== Cavia porcellus Cytochrome c domain-containing protein (CYC1) ==

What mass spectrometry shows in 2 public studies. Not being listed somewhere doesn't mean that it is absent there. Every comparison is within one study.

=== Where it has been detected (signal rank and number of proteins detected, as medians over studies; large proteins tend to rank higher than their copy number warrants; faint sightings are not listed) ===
- cochlea  rank 270 of 1300 (1 study)
- retina  rank 1100 of 6600 (1 study)
- choroid  rank 2100 of 6700 (1 study)
- sclera  rank 2300 of 6100 (1 study)